metE (5-methyltetrahydropteroyltriglutamate--homocysteine methyltransferase) in Staphylococcus aureus [Q2G122]

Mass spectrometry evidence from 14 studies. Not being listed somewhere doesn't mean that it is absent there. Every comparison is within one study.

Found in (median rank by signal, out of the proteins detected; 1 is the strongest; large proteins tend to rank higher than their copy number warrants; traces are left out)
- cultured cells; no. 650 of 1500 (11 studies, middle half 410 to 860)

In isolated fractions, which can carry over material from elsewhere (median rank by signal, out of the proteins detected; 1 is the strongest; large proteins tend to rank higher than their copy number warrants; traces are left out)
- cultured cells, insoluble fraction; no. 160 of 600 (1 study)

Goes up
- sorafenib-resistant isolate (2nd) vs wild type [Staphylococcus aureus NCTC 8325 cells grown in B medium]: 2.6× (n=4)
- pooled human serum (2 h) vs RPMI 1640 medium (2 h) [Staphylococcus aureus strain BPH2760 cultured cells]: 1.8× (n=6)
- 6 µM L15 (5 h) vs DMSO [Staphylococcus aureus USA300 Lac (JE2) cells]: 1.6× (n=4)
- cefazolin (16 µg/mL) vs untreated [Staphylococcus aureus USA300 JE2 cultures in BHI broth]: 19× (n=3)
- growth on bovine serum vs growth on BHI [Staphylococcus aureus JE2 (MRSA) cultures grown on agar]: 1000× (n=5)
- growth in milk vs growth on BHI [Staphylococcus aureus JE2 (MRSA) cultures grown on agar]: 53× (n=5)

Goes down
- monensin-resistant mutant 1 vs susceptible parent strain [Staphylococcus aureus USA300 JE2 strains grown in Mueller-Hinton broth]: 1.5× (n=2)
- monensin-resistant mutant 2 vs susceptible parent strain [Staphylococcus aureus USA300 JE2 strains grown in Mueller-Hinton broth]: 2.1× (n=2)
- monensin-resistant mutant 3 vs susceptible parent strain [Staphylococcus aureus USA300 JE2 strains grown in Mueller-Hinton broth]: 1.8× (n=2)
- monensin-resistant mutant 4 vs susceptible parent strain [Staphylococcus aureus USA300 JE2 strains grown in Mueller-Hinton broth]: 2.1× (n=2)
- growth in milk vs growth on bovine serum [Staphylococcus aureus JE2 (MRSA) cultures grown on agar]: 17× (n=5)